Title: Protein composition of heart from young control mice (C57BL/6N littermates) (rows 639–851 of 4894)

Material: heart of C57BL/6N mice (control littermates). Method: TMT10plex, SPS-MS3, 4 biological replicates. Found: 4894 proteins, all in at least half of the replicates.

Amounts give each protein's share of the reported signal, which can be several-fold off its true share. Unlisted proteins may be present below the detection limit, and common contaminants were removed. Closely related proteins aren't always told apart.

Rank	Gene	Accession	Share (%)
639	Cisd3	B1AR13	0.025
640	Rock1	P70335	0.025
641	Mrpl43	Q99N89	0.025
642	Myl12b	Q3THE2	0.025
643	Ndufab1	Q9CR21	0.025
644	Bicd2	Q921C5	0.025
645	Arhgdia	Q99PT1	0.025
646	Ckap5	A2AGT5	0.025
647	Blvrb	Q923D2	0.025
648	Hmgcl	P38060	0.025
649	Lpp	Q8BFW7	0.025
650	Snu13	Q9D0T1	0.025
651	Pdap1	Q3UHX2	0.025
652	Pam16	Q9CQV1	0.025
653	Mecr	Q9DCS3	0.025
654	Psip1	Q99JF8	0.025
655	Xirp2	Q4U4S6	0.025
656	Rps10	P63325	0.025
657	Rtcb	Q99LF4	0.025
658	Erlin2	Q8BFZ9	0.025
659	Arpc5	Q9CPW4	0.025
660	Sub1	P11031	0.025
661	Ap2b1	Q9DBG3	0.025
662	Top2b	Q64511	0.025
663	Rps27	Q6ZWU9	0.025
664	Mapre1	Q61166	0.024
665	Osbp	Q3B7Z2	0.024
666	Tmsb10	Q6ZWY8	0.024
667	Aldh5a1	Q8BWF0	0.024
668	Apool	Q78IK4	0.024
669	Rps19	Q9CZX8	0.024
670	Lgals1	P16045	0.024
671	Myo1c	Q9WTI7	0.024
672	Mrpl15	Q9CPR5	0.024
673	Rpl18a	P62717	0.024
674	Dars1	Q922B2	0.024
675	Tcap	O70548	0.024
676	Mvp	Q9EQK5	0.024
677	Ilk	O55222	0.024
678	Camk2d	Q6PHZ2	0.024
679	Ociad1	Q9CRD0	0.024
680	Atp5f1e	P56382	0.024
681	Pcmt1	P23506	0.024
682	Sec31b	Q3TZ89	0.024
683	Psmd9	Q9CR00	0.024
684	Hdgf	P51859	0.024
685	Pak2	Q8CIN4	0.024
686	Ddx1	Q91VR5	0.024
687	Tmpo	Q61033	0.024
688	Mmut	P16332	0.023
689	Gc	P21614	0.023
690	Mrrf	Q9D6S7	0.023
691	Lrrfip1	A0A087WPK3	0.023
692	Atp5if1	E9PV44	0.023
693	Hint2	Q9D0S9	0.023
694	Kpnb1	P70168	0.023
695	Rpl34	Q9D1R9	0.023
696	Ddx39b	Q9Z1N5	0.023
697	Glrx5	Q80Y14	0.023
698	Rpl9	P51410	0.023
699	Samm50	Q8BGH2	0.023
700	Pspc1	Q8R326	0.023
701	Lasp1	Q61792	0.023
702	Acad9	Q8JZN5	0.023
703	Macroh2a1	Q9QZQ8	0.023
704	Ccdc90b	Q8C3X2	0.023
705	Aars1	Q8BGQ7	0.023
706	Itgb1	P09055	0.023
707	Fus	P56959	0.023
708	Ddx17	Q501J6	0.023
709	Bsg	P18572	0.023
710	Chd4	Q6PDQ2	0.023
711	Srrt	Q99MR6	0.023
712	Rps14	P62264	0.023
713	Acaa1a	Q921H8	0.023
714	Prph	P15331	0.023
715	Synpo	Q8CC35	0.023
716	Tcerg1	Q8CGF7	0.023
717	Syne1	Q6ZWR6	0.023
718	Sf3a3	Q9D554	0.023
719	Rbm24	D3Z4I3	0.023
720	Mrpl9	Q99N94	0.022
721	Smarcc2	Q6PDG5	0.022
722	Upf1	Q9EPU0	0.022
723	Eci2	Q9WUR2	0.022
724	Ugp2	Q91ZJ5	0.022
725	Srsf1	Q6PDM2	0.022
726	Mrpl44	Q9CY73	0.022
727	Smyd1	P97443	0.022
728	Tfrc	Q62351	0.022
729	Nfs1	Q9Z1J3	0.022
730	Fth1	P09528	0.022
731	Rpl29	P47915	0.022
732	Timm8b	P62077	0.022
733	Snx3	O70492	0.022
734	Lrrfip2	A0A1L1SSC0	0.022
735	Uchl1	Q9R0P9	0.022
736	Ptbp1	P17225	0.022
737	Cbx3	P23198	0.022
738	Tardbp	Q921F2	0.022
739	Psmc1	P62192	0.022
740	Ndufv3	Q3U422	0.022
741	Ndufb3	Q9CQZ6	0.022
742	Rpl36	P47964	0.022
743	Kank2	Q8BX02	0.022
744	Hnrnpf	Q9Z2X1	0.022
745	Serpinc1	P32261	0.021
746	Spag9	Q58A65	0.021
747	Cp	G3X9T8	0.021
748	Pxn	Q8VI36	0.021
749	Cspg4	Q8VHY0	0.021
750	Erc1	Q99MI1	0.021
751	Trip10	Q8CJ53	0.021
752	Eif4a3	Q91VC3	0.021
753	Eif4b	Q8BGD9	0.021
754	Rpl23	P62830	0.021
755	Lars2	Q8VDC0	0.021
756	S100a11	P50543	0.021
757	Hspb2	Q99PR8	0.021
758	Golga3	P55937	0.021
759	Lims1	Q99JW4	0.021
760	Mrps15	Q9DC71	0.021
761	Vars1	Q9Z1Q9	0.021
762	Rps29	P62274	0.021
763	Coq6	Q8R1S0	0.021
764	Ubtf	P25976	0.021
765	Fam136a	Q9CR98	0.021
766	Grhpr	Q91Z53	0.021
767	Nme1	P15532	0.021
768	Gcom1	E9PZ54	0.021
769	Iscu	Q9D7P6	0.021
770	Plin2	P43883	0.021
771	Mfn1	Q811U4	0.021
772	Mrps5	Q99N87	0.021
773	Cbr1	P48758	0.021
774	Gspt1	Q8R050	0.021
775	Mrpl28	Q9D1B9	0.021
776	Cops4	O88544	0.021
777	Clu	Q06890	0.021
778	Emilin1	Q99K41	0.02
779	Adk	P55264	0.02
780	Myef2	Q8C854	0.02
781	Tppp3	Q9CRB6	0.02
782	Dnaja3	Q99M87	0.02
783	Mrps23	Q8VE22	0.02
784	Tmod3	Q9JHJ0	0.02
785	Mrpl39	Q9JKF7	0.02
786	Cdc42bpb	Q7TT50	0.02
787	Grb2	Q60631	0.02
788	Capn2	O08529	0.02
789	Luc7l2	Q7TNC4	0.02
790	Akap9	Q70FJ1	0.02
791	Plin5	Q8BVZ1	0.02
792	Slc4a1	P04919	0.02
793	Pdk4	O70571	0.02
794	Lta4h	P24527	0.02
795	Vwa5a	Q99KC8	0.02
796	Actr3	Q99JY9	0.02
797	Mrps7	Q80X85	0.02
798	Rbm14	Q8C2Q3	0.02
799	Mrpl2	Q9D773	0.02
800	Add1	Q9QYC0	0.02
801	Elob	P62869	0.02
802	Rab11fip5	Q8R361	0.02
803	Eif5b	Q05D44	0.02
804	Dlg1	Q811D0	0.02
805	Coro1b	Q9WUM3	0.02
806	Rps21	Q9CQR2	0.02
807	Dag1	Q62165	0.02
808	Snx2	Q9CWK8	0.02
809	Gars1	Q9CZD3	0.02
810	Dhodh	O35435	0.02
811	Hsd17b10	Q99N15	0.02
812	Eif3b	Q8JZQ9	0.02
813	Klc1	O88447	0.02
814	Eif2s2	Q99L45	0.02
815	Lmcd1	Q8VEE1	0.02
816	Emilin2	Q8K482	0.02
817	Rps20	P60867	0.02
818	Acot9/Acot10	Q9R0X4	0.02
819	Map7d1	A2AJI0	0.02
820	Pmpca	Q9DC61	0.02
821	Sf3b1	Q99NB9	0.02
822	Psmd4	O35226	0.019
823	Rpl19	P84099	0.019
824	Nck1	Q99M51	0.019
825	Uqcr10	Q8R1I1	0.019
826	Psmb1	O09061	0.019
827	Anxa11	P97384	0.019
828	Ppid	Q9CR16	0.019
829	Gpx7	Q99LJ6	0.019
830	Rps15a	P62245	0.019
831	Tuba4a	P68368	0.019
832	Sf3a1	Q8K4Z5	0.019
833	Tnxb	O35452	0.019
834	Qki	Q9QYS9	0.019
835	Mrps34	Q9JIK9	0.019
836	Hsd17b8	P50171	0.019
837	Tagln	P37804	0.019
838	Nsf	P46460	0.019
839	Rtn4ip1	Q924D0	0.019
840	Ighg1	P01868	0.019
841	Fermt2	Q8CIB5	0.019
842	Nans	Q99J77	0.019
843	Aldh1l2	Q8K009	0.019
844	Kng1	O08677	0.019
845	Golgb1	E9QAH1	0.019
846	Mrpl47	Q8K2Y7	0.019
847	Hnrnpul2	Q00PI9	0.019
848	Kxd1	E9Q4P0	0.019
849	Sntb1	Q99L88	0.019
850	Septin2	P42208	0.019
851	Slc25a3	Q8VEM8	0.019